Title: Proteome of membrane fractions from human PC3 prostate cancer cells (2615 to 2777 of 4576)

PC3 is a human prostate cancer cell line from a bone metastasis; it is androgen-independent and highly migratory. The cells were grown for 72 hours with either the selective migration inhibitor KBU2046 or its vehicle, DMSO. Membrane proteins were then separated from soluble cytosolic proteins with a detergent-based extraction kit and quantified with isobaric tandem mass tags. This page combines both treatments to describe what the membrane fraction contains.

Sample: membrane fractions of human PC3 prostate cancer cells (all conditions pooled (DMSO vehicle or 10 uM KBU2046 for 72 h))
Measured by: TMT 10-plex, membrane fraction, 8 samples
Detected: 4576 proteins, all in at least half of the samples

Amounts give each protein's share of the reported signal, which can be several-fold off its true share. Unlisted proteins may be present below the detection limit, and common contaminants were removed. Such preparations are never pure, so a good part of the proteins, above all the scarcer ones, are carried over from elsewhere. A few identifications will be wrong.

{"Rank": 2615, "Gene name": "RNPEP", "Protein name": "Aminopeptidase B", "Abundance (ppm)": 86, "Known location": "secreted"}
{"Rank": 2616, "Gene name": "COPS6", "Protein name": "COP9 signalosome complex subunit 6", "Abundance (ppm)": 86, "Known location": "nucleus and cytoplasm"}
{"Rank": 2617, "Gene name": "TFG", "Protein name": "Protein TFG", "Abundance (ppm)": 86, "Known location": "endoplasmic reticulum"}
{"Rank": 2618, "Gene name": "LRP10", "Protein name": "Low-density lipoprotein receptor-related protein 10", "Abundance (ppm)": 85, "Known location": "membrane and coated pit"}
{"Rank": 2619, "Gene name": "PKP2", "Protein name": "Plakophilin-2", "Abundance (ppm)": 85, "Known location": "nucleus and cell junction"}
{"Rank": 2620, "Gene name": "TSR1", "Protein name": "Pre-rRNA-processing protein TSR1 homolog", "Abundance (ppm)": 85, "Known location": "nucleus and nucleolus"}
{"Rank": 2621, "Gene name": "UTP3", "Protein name": "Something about silencing protein 10", "Abundance (ppm)": 85, "Known location": "nucleus and nucleolus"}
{"Rank": 2622, "Gene name": "INPP5K", "Protein name": "Inositol polyphosphate 5-phosphatase K", "Abundance (ppm)": 85, "Known location": "endoplasmic reticulum and cytoplasm"}
{"Rank": 2623, "Gene name": "GPS2", "Protein name": "G protein pathway suppressor 2", "Abundance (ppm)": 85, "Known location": "nucleus and mitochondrion"}
{"Rank": 2624, "Gene name": "SREBF1", "Protein name": "Sterol regulatory element-binding protein 1", "Abundance (ppm)": 85, "Known location": "endoplasmic reticulum and Golgi"}
{"Rank": 2625, "Gene name": "TIMM17B", "Protein name": "Mitochondrial import inner membrane translocase subunit Tim17-B", "Abundance (ppm)": 85, "Known location": "mitochondrion"}
{"Rank": 2626, "Gene name": "LAMTOR1", "Protein name": "Ragulator complex protein LAMTOR1", "Abundance (ppm)": 85, "Known location": "lysosome and late endosome membrane"}
{"Rank": 2627, "Gene name": "OCRL", "Protein name": "Inositol polyphosphate 5-phosphatase OCRL", "Abundance (ppm)": 85, "Known location": "cytoplasmic vesicle and phagosome membrane"}
{"Rank": 2628, "Gene name": "PABPC3", "Protein name": "Polyadenylate-binding protein 3", "Abundance (ppm)": 85, "Known location": "cytoplasm"}
{"Rank": 2629, "Gene name": "HARS2", "Protein name": "Histidine--tRNA ligase, mitochondrial", "Abundance (ppm)": 85, "Known location": "mitochondrion"}
{"Rank": 2630, "Gene name": "SLC7A1", "Protein name": "High affinity cationic amino acid transporter 1", "Abundance (ppm)": 85, "Known location": "cell membrane"}
{"Rank": 2631, "Gene name": "MARK1", "Protein name": "Serine/threonine-protein kinase MARK1", "Abundance (ppm)": 85, "Known location": "cell membrane and cytoplasm"}
{"Rank": 2632, "Gene name": "ISCA1", "Protein name": "Iron-sulfur cluster assembly 1 homolog, mitochondrial", "Abundance (ppm)": 85, "Known location": "mitochondrion"}
{"Rank": 2633, "Gene name": "MEMO1", "Protein name": "Protein MEMO1", "Abundance (ppm)": 85, "Known location": ""}
{"Rank": 2634, "Gene name": "H3-3A", "Protein name": "Histone H3.3", "Abundance (ppm)": 85, "Known location": "nucleus and chromosome"}
{"Rank": 2635, "Gene name": "MPDZ", "Protein name": "Multiple PDZ domain protein", "Abundance (ppm)": 85, "Known location": "cell membrane and apical cell membrane"}
{"Rank": 2636, "Gene name": "PIGA", "Protein name": "Phosphatidylinositol N-acetylglucosaminyltransferase subunit A", "Abundance (ppm)": 85, "Known location": "endoplasmic reticulum"}
{"Rank": 2637, "Gene name": "NMD3", "Protein name": "60S ribosomal export protein NMD3", "Abundance (ppm)": 85, "Known location": "cytoplasm and nucleus"}
{"Rank": 2638, "Gene name": "ANO6", "Protein name": "Anoctamin-6", "Abundance (ppm)": 85, "Known location": "cell membrane"}
{"Rank": 2639, "Gene name": "HLTF", "Protein name": "Helicase-like transcription factor", "Abundance (ppm)": 84, "Known location": "cytoplasm and nucleus"}
{"Rank": 2640, "Gene name": "WDR11", "Protein name": "WD repeat-containing protein 11", "Abundance (ppm)": 84, "Known location": "cytoplasm and cytoskeleton"}
{"Rank": 2641, "Gene name": "POLR2L", "Protein name": "DNA-directed RNA polymerases I, II, and III subunit RPABC5", "Abundance (ppm)": 84, "Known location": "nucleus and nucleolus"}
{"Rank": 2642, "Gene name": "UAP1", "Protein name": "UDP-N-acetylhexosamine pyrophosphorylase", "Abundance (ppm)": 84, "Known location": "cytoplasm and cytosol"}
{"Rank": 2643, "Gene name": "RBBP5", "Protein name": "Retinoblastoma-binding protein 5", "Abundance (ppm)": 84, "Known location": "nucleus"}
{"Rank": 2644, "Gene name": "UBXN6", "Protein name": "UBX domain-containing protein 6", "Abundance (ppm)": 84, "Known location": "cytoplasm and cytosol"}
{"Rank": 2645, "Gene name": "SNTB1", "Protein name": "Beta-1-syntrophin", "Abundance (ppm)": 84, "Known location": "cell membrane and sarcolemma"}
{"Rank": 2646, "Gene name": "DGKE", "Protein name": "Diacylglycerol kinase epsilon", "Abundance (ppm)": 84, "Known location": "membrane and cytoplasm"}
{"Rank": 2647, "Gene name": "SCAMP3", "Protein name": "Secretory carrier-associated membrane protein 3", "Abundance (ppm)": 84, "Known location": "membrane"}
{"Rank": 2648, "Gene name": "HMGCR", "Protein name": "3-hydroxy-3-methylglutaryl-coenzyme A reductase", "Abundance (ppm)": 84, "Known location": "endoplasmic reticulum and peroxisome"}
{"Rank": 2649, "Gene name": "CLTB", "Protein name": "Clathrin light chain B", "Abundance (ppm)": 84, "Known location": "cytoplasmic vesicle membrane and membrane"}
{"Rank": 2650, "Gene name": "TRAPPC6B", "Protein name": "Trafficking protein particle complex subunit 6B", "Abundance (ppm)": 84, "Known location": "Golgi and endoplasmic reticulum"}
{"Rank": 2651, "Gene name": "TMT1B", "Protein name": "Thiol S-methyltransferase TMT1B", "Abundance (ppm)": 84, "Known location": "endoplasmic reticulum and lipid droplet"}
{"Rank": 2652, "Gene name": "FZD8", "Protein name": "Frizzled-8", "Abundance (ppm)": 84, "Known location": "membrane and Golgi"}
{"Rank": 2653, "Gene name": "PITPNA", "Protein name": "Phosphatidylinositol transfer protein alpha isoform", "Abundance (ppm)": 84, "Known location": "cytoplasm and nucleus"}
{"Rank": 2654, "Gene name": "RHOT2", "Protein name": "Mitochondrial Rho GTPase 2", "Abundance (ppm)": 84, "Known location": "mitochondrion"}
{"Rank": 2655, "Gene name": "DDX20", "Protein name": "Probable ATP-dependent RNA helicase DDX20", "Abundance (ppm)": 84, "Known location": "cytoplasm and nucleus"}
{"Rank": 2656, "Gene name": "ADAM17", "Protein name": "Disintegrin and metalloproteinase domain-containing protein 17", "Abundance (ppm)": 84, "Known location": "cell membrane"}
{"Rank": 2657, "Gene name": "PFDN2", "Protein name": "Prefoldin subunit 2", "Abundance (ppm)": 84, "Known location": "nucleus and cytoplasm"}
{"Rank": 2658, "Gene name": "INTS6", "Protein name": "Integrator complex subunit 6", "Abundance (ppm)": 83, "Known location": "nucleus and chromosome"}
{"Rank": 2659, "Gene name": "UGCG", "Protein name": "Ceramide glucosyltransferase", "Abundance (ppm)": 83, "Known location": "Golgi"}
{"Rank": 2660, "Gene name": "COA1", "Protein name": "Cytochrome c oxidase assembly factor 1 homolog", "Abundance (ppm)": 83, "Known location": "mitochondrion"}
{"Rank": 2661, "Gene name": "MRPL27", "Protein name": "Large ribosomal subunit protein bL27m", "Abundance (ppm)": 83, "Known location": "mitochondrion"}
{"Rank": 2662, "Gene name": "SELENOF", "Protein name": "Selenoprotein F", "Abundance (ppm)": 83, "Known location": "endoplasmic reticulum"}
{"Rank": 2663, "Gene name": "CCDC137", "Protein name": "Coiled-coil domain-containing protein 137", "Abundance (ppm)": 83, "Known location": "chromosome"}
{"Rank": 2664, "Gene name": "CCDC86", "Protein name": "Coiled-coil domain-containing protein 86", "Abundance (ppm)": 83, "Known location": "nucleus and chromosome"}
{"Rank": 2665, "Gene name": "ZC3H7B", "Protein name": "Zinc finger CCCH domain-containing protein 7B", "Abundance (ppm)": 83, "Known location": "nucleus"}
{"Rank": 2666, "Gene name": "SH3BGRL3", "Protein name": "SH3 domain-binding glutamic acid-rich-like protein 3", "Abundance (ppm)": 83, "Known location": "cytoplasm and cytosol"}
{"Rank": 2667, "Gene name": "PIN4", "Protein name": "Peptidyl-prolyl cis-trans isomerase NIMA-interacting 4", "Abundance (ppm)": 82, "Known location": "nucleus and nucleolus"}
{"Rank": 2668, "Gene name": "CCPG1", "Protein name": "Cell cycle progression protein 1", "Abundance (ppm)": 82, "Known location": "cytoplasmic granule membrane"}
{"Rank": 2669, "Gene name": "YWHAB", "Protein name": "14-3-3 protein beta/alpha", "Abundance (ppm)": 82, "Known location": "cytoplasm and melanosome"}
{"Rank": 2670, "Gene name": "NCAPG", "Protein name": "Condensin complex subunit 3", "Abundance (ppm)": 82, "Known location": "nucleus and cytoplasm"}
{"Rank": 2671, "Gene name": "GNG12", "Protein name": "Guanine nucleotide-binding protein G(I)/G(S)/G(O) subunit gamma-12", "Abundance (ppm)": 82, "Known location": "cell membrane"}
{"Rank": 2672, "Gene name": "TSNAX", "Protein name": "Translin-associated protein X", "Abundance (ppm)": 82, "Known location": "cytoplasm and perinuclear region"}
{"Rank": 2673, "Gene name": "HSPA14", "Protein name": "Heat shock 70 kDa protein 14", "Abundance (ppm)": 82, "Known location": "cytoplasm and cytosol"}
{"Rank": 2674, "Gene name": "VPS50", "Protein name": "Syndetin", "Abundance (ppm)": 82, "Known location": "recycling endosome and membrane"}
{"Rank": 2675, "Gene name": "RRM1", "Protein name": "Ribonucleoside-diphosphate reductase large subunit", "Abundance (ppm)": 82, "Known location": "cytoplasm"}
{"Rank": 2676, "Gene name": "MRPS12", "Protein name": "Small ribosomal subunit protein uS12m", "Abundance (ppm)": 82, "Known location": "mitochondrion"}
{"Rank": 2677, "Gene name": "WLS", "Protein name": "Protein wntless homolog", "Abundance (ppm)": 82, "Known location": "Golgi and cytoplasmic vesicle membrane"}
{"Rank": 2678, "Gene name": "RPL36A", "Protein name": "Large ribosomal subunit protein eL42", "Abundance (ppm)": 82, "Known location": "cytoplasm"}
{"Rank": 2679, "Gene name": "BCCIP", "Protein name": "BRCA2 and CDKN1A-interacting protein", "Abundance (ppm)": 82, "Known location": "nucleus and cytoplasm"}
{"Rank": 2680, "Gene name": "AFF4", "Protein name": "AF4/FMR2 family member 4", "Abundance (ppm)": 81, "Known location": "nucleus and chromosome"}
{"Rank": 2681, "Gene name": "KDELR2", "Protein name": "ER lumen protein-retaining receptor 2", "Abundance (ppm)": 81, "Known location": "endoplasmic reticulum and Golgi"}
{"Rank": 2682, "Gene name": "PSMA5", "Protein name": "Proteasome subunit alpha type-5", "Abundance (ppm)": 81, "Known location": "cytoplasm and nucleus"}
{"Rank": 2683, "Gene name": "CCDC12", "Protein name": "Coiled-coil domain-containing protein 12", "Abundance (ppm)": 81, "Known location": ""}
{"Rank": 2684, "Gene name": "GDPD1", "Protein name": "Lysophospholipase D GDPD1", "Abundance (ppm)": 81, "Known location": "cytoplasm and membrane"}
{"Rank": 2685, "Gene name": "LUC7L2", "Protein name": "Putative RNA-binding protein Luc7-like 2", "Abundance (ppm)": 81, "Known location": "nucleus and nucleoplasm"}
{"Rank": 2686, "Gene name": "KPNA3", "Protein name": "Importin subunit alpha-4", "Abundance (ppm)": 81, "Known location": "cytoplasm and nucleus"}
{"Rank": 2687, "Gene name": "DDAH1", "Protein name": "N(G),N(G)-dimethylarginine dimethylaminohydrolase 1", "Abundance (ppm)": 81, "Known location": ""}
{"Rank": 2688, "Gene name": "MCTS1", "Protein name": "Malignant T-cell-amplified sequence 1", "Abundance (ppm)": 81, "Known location": "cytoplasm"}
{"Rank": 2689, "Gene name": "DYNC1LI2", "Protein name": "Cytoplasmic dynein 1 light intermediate chain 2", "Abundance (ppm)": 81, "Known location": "cytoplasm and cytoskeleton"}
{"Rank": 2690, "Gene name": "BUB1B", "Protein name": "Mitotic checkpoint serine/threonine-protein kinase BUB1 beta", "Abundance (ppm)": 81, "Known location": "cytoplasm and nucleus"}
{"Rank": 2691, "Gene name": "SSX2IP", "Protein name": "Afadin- and alpha-actinin-binding protein", "Abundance (ppm)": 81, "Known location": "cell junction and adherens junction"}
{"Rank": 2692, "Gene name": "ADSL", "Protein name": "Adenylosuccinate lyase", "Abundance (ppm)": 81, "Known location": ""}
{"Rank": 2693, "Gene name": "LGALS3", "Protein name": "Galectin-3", "Abundance (ppm)": 81, "Known location": "cytoplasm and nucleus"}
{"Rank": 2694, "Gene name": "S100A16", "Protein name": "Protein S100-A16", "Abundance (ppm)": 81, "Known location": "nucleus and nucleolus"}
{"Rank": 2695, "Gene name": "LRP5", "Protein name": "Low-density lipoprotein receptor-related protein 5", "Abundance (ppm)": 81, "Known location": "membrane and endoplasmic reticulum"}
{"Rank": 2696, "Gene name": "RRP1", "Protein name": "Ribosomal RNA processing protein 1 homolog A", "Abundance (ppm)": 81, "Known location": "nucleus and nucleolus"}
{"Rank": 2697, "Gene name": "SLC25A17", "Protein name": "Peroxisomal membrane protein PMP34", "Abundance (ppm)": 81, "Known location": "cytoplasm and peroxisome"}
{"Rank": 2698, "Gene name": "CAPRIN1", "Protein name": "Caprin-1", "Abundance (ppm)": 81, "Known location": "cytoplasm and cytoplasmic ribonucleoprotein granule"}
{"Rank": 2699, "Gene name": "MRPL50", "Protein name": "Large ribosomal subunit protein mL50", "Abundance (ppm)": 81, "Known location": "mitochondrion"}
{"Rank": 2700, "Gene name": "CHCHD1", "Protein name": "Small ribosomal subunit protein mS37", "Abundance (ppm)": 80, "Known location": "mitochondrion and nucleus"}
{"Rank": 2701, "Gene name": "JPT2", "Protein name": "Jupiter microtubule associated homolog 2", "Abundance (ppm)": 80, "Known location": "cytoplasm and nucleus"}
{"Rank": 2702, "Gene name": "SLC30A1", "Protein name": "Proton-coupled zinc antiporter SLC30A1", "Abundance (ppm)": 80, "Known location": "cell membrane and basolateral cell membrane"}
{"Rank": 2703, "Gene name": "RBM42", "Protein name": "RNA-binding protein 42", "Abundance (ppm)": 80, "Known location": "nucleus and cytoplasm"}
{"Rank": 2704, "Gene name": "MRPL33", "Protein name": "Large ribosomal subunit protein bL33m", "Abundance (ppm)": 80, "Known location": "mitochondrion"}
{"Rank": 2705, "Gene name": "TCAF1", "Protein name": "TRPM8 channel-associated factor 1", "Abundance (ppm)": 80, "Known location": "cell membrane"}
{"Rank": 2706, "Gene name": "ERICH5", "Protein name": "Glutamate-rich protein 5", "Abundance (ppm)": 80, "Known location": ""}
{"Rank": 2707, "Gene name": "SFXN3", "Protein name": "Sideroflexin-3", "Abundance (ppm)": 80, "Known location": "mitochondrion"}
{"Rank": 2708, "Gene name": "RIOX2", "Protein name": "Ribosomal oxygenase 2", "Abundance (ppm)": 80, "Known location": "nucleus and nucleolus"}
{"Rank": 2709, "Gene name": "FRYL", "Protein name": "Protein furry homolog-like", "Abundance (ppm)": 80, "Known location": ""}
{"Rank": 2710, "Gene name": "CMTR1", "Protein name": "Cap-specific mRNA (nucleoside-2'-O-)-methyltransferase 1", "Abundance (ppm)": 80, "Known location": "nucleus"}
{"Rank": 2711, "Gene name": "FKRP", "Protein name": "Ribitol 5-phosphate transferase FKRP", "Abundance (ppm)": 80, "Known location": "Golgi and secreted"}
{"Rank": 2712, "Gene name": "PARL", "Protein name": "Presenilin-associated rhomboid-like protein, mitochondrial", "Abundance (ppm)": 80, "Known location": "mitochondrion and nucleus"}
{"Rank": 2713, "Gene name": "NGRN", "Protein name": "Neugrin", "Abundance (ppm)": 80, "Known location": "nucleus and secreted"}
{"Rank": 2714, "Gene name": "RNPS1", "Protein name": "RNA-binding protein with serine-rich domain 1", "Abundance (ppm)": 80, "Known location": "nucleus and cytoplasm"}
{"Rank": 2715, "Gene name": "SLC25A40", "Protein name": "Mitochondrial glutathione transporter SLC25A40", "Abundance (ppm)": 80, "Known location": "mitochondrion"}
{"Rank": 2716, "Gene name": "EEF1B2", "Protein name": "Elongation factor 1-beta", "Abundance (ppm)": 79, "Known location": ""}
{"Rank": 2717, "Gene name": "PRCC", "Protein name": "Proline-rich protein PRCC", "Abundance (ppm)": 79, "Known location": "nucleus"}
{"Rank": 2718, "Gene name": "DNTTIP2", "Protein name": "Deoxynucleotidyltransferase terminal-interacting protein 2", "Abundance (ppm)": 79, "Known location": "nucleus and nucleolus"}
{"Rank": 2719, "Gene name": "CNPY3", "Protein name": "Protein canopy homolog 3", "Abundance (ppm)": 79, "Known location": "endoplasmic reticulum"}
{"Rank": 2720, "Gene name": "ULBP3", "Protein name": "UL16-binding protein 3", "Abundance (ppm)": 79, "Known location": "cell membrane"}
{"Rank": 2721, "Gene name": "DCTN3", "Protein name": "Dynactin subunit 3", "Abundance (ppm)": 79, "Known location": "cytoplasm and cytoskeleton"}
{"Rank": 2722, "Gene name": "ECT2", "Protein name": "Protein ECT2", "Abundance (ppm)": 79, "Known location": "nucleus and cytoplasm"}
{"Rank": 2723, "Gene name": "KIF4A", "Protein name": "Chromosome-associated kinesin KIF4A", "Abundance (ppm)": 79, "Known location": "nucleus and cytoplasm"}
{"Rank": 2724, "Gene name": "VKORC1", "Protein name": "Vitamin K epoxide reductase complex subunit 1", "Abundance (ppm)": 79, "Known location": "endoplasmic reticulum"}
{"Rank": 2725, "Gene name": "CAPN5", "Protein name": "Calpain-5", "Abundance (ppm)": 79, "Known location": ""}
{"Rank": 2726, "Gene name": "TXNL1", "Protein name": "Thioredoxin-like protein 1", "Abundance (ppm)": 79, "Known location": "cytoplasm and nucleus"}
{"Rank": 2727, "Gene name": "FAM3A", "Protein name": "Protein FAM3A", "Abundance (ppm)": 79, "Known location": "secreted"}
{"Rank": 2728, "Gene name": "PARVA", "Protein name": "Alpha-parvin", "Abundance (ppm)": 79, "Known location": "cell junction and focal adhesion"}
{"Rank": 2729, "Gene name": "DDX51", "Protein name": "ATP-dependent RNA helicase DDX51", "Abundance (ppm)": 79, "Known location": "nucleus and nucleolus"}
{"Rank": 2730, "Gene name": "ELOC", "Protein name": "Elongin-C", "Abundance (ppm)": 78, "Known location": "nucleus"}
{"Rank": 2731, "Gene name": "NOPCHAP1", "Protein name": "NOP protein chaperone 1", "Abundance (ppm)": 78, "Known location": "nucleus"}
{"Rank": 2732, "Gene name": "MAN1A1", "Protein name": "Mannosyl-oligosaccharide 1,2-alpha-mannosidase IA", "Abundance (ppm)": 78, "Known location": "Golgi"}
{"Rank": 2733, "Gene name": "PARD3", "Protein name": "Partitioning defective 3 homolog", "Abundance (ppm)": 78, "Known location": "cytoplasm and endomembrane system"}
{"Rank": 2734, "Gene name": "VPS51", "Protein name": "Vacuolar protein sorting-associated protein 51 homolog", "Abundance (ppm)": 78, "Known location": "Golgi and recycling endosome"}
{"Rank": 2735, "Gene name": "CDK2", "Protein name": "Cyclin-dependent kinase 2", "Abundance (ppm)": 78, "Known location": "cytoplasm and cytoskeleton"}
{"Rank": 2736, "Gene name": "RARS2", "Protein name": "Probable arginine--tRNA ligase, mitochondrial", "Abundance (ppm)": 78, "Known location": "mitochondrion"}
{"Rank": 2737, "Gene name": "DCUN1D1", "Protein name": "DCN1-like protein 1", "Abundance (ppm)": 78, "Known location": "nucleus and cytoplasm"}
{"Rank": 2738, "Gene name": "KANK2", "Protein name": "KN motif and ankyrin repeat domain-containing protein 2", "Abundance (ppm)": 78, "Known location": "cytoplasm and mitochondrion"}
{"Rank": 2739, "Gene name": "PANX1", "Protein name": "Pannexin-1", "Abundance (ppm)": 78, "Known location": "cell membrane and endoplasmic reticulum"}
{"Rank": 2740, "Gene name": "RFT1", "Protein name": "Man(5)GlcNAc(2)-PP-dolichol translocation protein RFT1", "Abundance (ppm)": 78, "Known location": "endoplasmic reticulum"}
{"Rank": 2741, "Gene name": "PSMD6", "Protein name": "26S proteasome non-ATPase regulatory subunit 6", "Abundance (ppm)": 78, "Known location": ""}
{"Rank": 2742, "Gene name": "PLD3", "Protein name": "5'-3' exonuclease PLD3", "Abundance (ppm)": 78, "Known location": "endoplasmic reticulum and lysosome"}
{"Rank": 2743, "Gene name": "CLSTN1", "Protein name": "Calsyntenin-1", "Abundance (ppm)": 78, "Known location": "postsynaptic cell membrane and endoplasmic reticulum"}
{"Rank": 2744, "Gene name": "SUGP2", "Protein name": "SURP and G-patch domain-containing protein 2", "Abundance (ppm)": 78, "Known location": "nucleus"}
{"Rank": 2745, "Gene name": "UBXN1", "Protein name": "UBX domain-containing protein 1", "Abundance (ppm)": 78, "Known location": "cytoplasm"}
{"Rank": 2746, "Gene name": "GTF2E2", "Protein name": "Transcription initiation factor IIE subunit beta", "Abundance (ppm)": 78, "Known location": "nucleus"}
{"Rank": 2747, "Gene name": "REEP4", "Protein name": "Receptor expression-enhancing protein 4", "Abundance (ppm)": 78, "Known location": "endoplasmic reticulum"}
{"Rank": 2748, "Gene name": "RETREG3", "Protein name": "Reticulophagy regulator 3", "Abundance (ppm)": 78, "Known location": "endoplasmic reticulum"}
{"Rank": 2749, "Gene name": "GAK", "Protein name": "Cyclin-G-associated kinase", "Abundance (ppm)": 78, "Known location": "cytoplasm and perinuclear region"}
{"Rank": 2750, "Gene name": "DTNA", "Protein name": "Dystrobrevin alpha", "Abundance (ppm)": 78, "Known location": "cytoplasm and synapse"}
{"Rank": 2751, "Gene name": "ISCA2", "Protein name": "Iron-sulfur cluster assembly 2 homolog, mitochondrial", "Abundance (ppm)": 78, "Known location": "mitochondrion"}
{"Rank": 2752, "Gene name": "YAP1", "Protein name": "Transcriptional coactivator YAP1", "Abundance (ppm)": 78, "Known location": "cytoplasm and nucleus"}
{"Rank": 2753, "Gene name": "ARPC5", "Protein name": "Actin-related protein 2/3 complex subunit 5", "Abundance (ppm)": 78, "Known location": "cytoplasm and cytoskeleton"}
{"Rank": 2754, "Gene name": "MPHOSPH6", "Protein name": "M-phase phosphoprotein 6", "Abundance (ppm)": 78, "Known location": "nucleus and nucleolus"}
{"Rank": 2755, "Gene name": "TBCD", "Protein name": "Tubulin-specific chaperone D", "Abundance (ppm)": 78, "Known location": "cell junction and tight junction"}
{"Rank": 2756, "Gene name": "ABHD3", "Protein name": "Phospholipase ABHD3", "Abundance (ppm)": 77, "Known location": "membrane"}
{"Rank": 2757, "Gene name": "UBE2D2", "Protein name": "Ubiquitin-conjugating enzyme E2 D2", "Abundance (ppm)": 77, "Known location": ""}
{"Rank": 2758, "Gene name": "RPS24", "Protein name": "Small ribosomal subunit protein eS24", "Abundance (ppm)": 77, "Known location": "cytoplasm and nucleus"}
{"Rank": 2759, "Gene name": "TYMS", "Protein name": "Thymidylate synthase", "Abundance (ppm)": 77, "Known location": "nucleus and cytoplasm"}
{"Rank": 2760, "Gene name": "RPRD2", "Protein name": "Regulation of nuclear pre-mRNA domain-containing protein 2", "Abundance (ppm)": 77, "Known location": ""}
{"Rank": 2761, "Gene name": "EIPR1", "Protein name": "EARP and GARP complex-interacting protein 1", "Abundance (ppm)": 77, "Known location": "Golgi"}
{"Rank": 2762, "Gene name": "MTMR6", "Protein name": "Phosphatidylinositol-3,5-bisphosphate 3-phosphatase MTMR6", "Abundance (ppm)": 77, "Known location": "cytoplasm and endoplasmic reticulum"}
{"Rank": 2763, "Gene name": "NCOR1", "Protein name": "Nuclear receptor corepressor 1", "Abundance (ppm)": 77, "Known location": "nucleus"}
{"Rank": 2764, "Gene name": "GRN", "Protein name": "Progranulin", "Abundance (ppm)": 77, "Known location": "secreted and lysosome"}
{"Rank": 2765, "Gene name": "RSBN1L", "Protein name": "Lysine-specific demethylase RSBN1L", "Abundance (ppm)": 77, "Known location": "nucleus"}
{"Rank": 2766, "Gene name": "METTL8", "Protein name": "tRNA N(3)-cytidine methyltransferase METTL8, mitochondrial", "Abundance (ppm)": 77, "Known location": "mitochondrion"}
{"Rank": 2767, "Gene name": "CPVL", "Protein name": "Probable serine carboxypeptidase CPVL", "Abundance (ppm)": 77, "Known location": ""}
{"Rank": 2768, "Gene name": "MED12", "Protein name": "Mediator of RNA polymerase II transcription subunit 12", "Abundance (ppm)": 77, "Known location": "nucleus"}
{"Rank": 2769, "Gene name": "AATF", "Protein name": "Protein AATF", "Abundance (ppm)": 77, "Known location": "nucleus and nucleolus"}
{"Rank": 2770, "Gene name": "RFC2", "Protein name": "Replication factor C subunit 2", "Abundance (ppm)": 77, "Known location": "nucleus"}
{"Rank": 2771, "Gene name": "RTF1", "Protein name": "RNA polymerase-associated protein RTF1 homolog", "Abundance (ppm)": 76, "Known location": "nucleus and nucleoplasm"}
{"Rank": 2772, "Gene name": "NHERF1", "Protein name": "Na(+)/H(+) exchange regulatory cofactor NHE-RF1", "Abundance (ppm)": 76, "Known location": "cytoplasm and apical cell membrane"}
{"Rank": 2773, "Gene name": "UBE2O", "Protein name": "(E3-independent) E2 ubiquitin-conjugating enzyme", "Abundance (ppm)": 76, "Known location": "cytoplasm and nucleus"}
{"Rank": 2774, "Gene name": "MAGED2", "Protein name": "Melanoma-associated antigen D2", "Abundance (ppm)": 76, "Known location": ""}
{"Rank": 2775, "Gene name": "LASP1", "Protein name": "LIM and SH3 domain protein 1", "Abundance (ppm)": 76, "Known location": "cytoplasm and cell cortex"}
{"Rank": 2776, "Gene name": "BDH1", "Protein name": "D-beta-hydroxybutyrate dehydrogenase, mitochondrial", "Abundance (ppm)": 76, "Known location": "mitochondrion"}
{"Rank": 2777, "Gene name": "ARB2A", "Protein name": "Cotranscriptional regulator ARB2A", "Abundance (ppm)": 76, "Known location": "nucleus and cytoplasm"}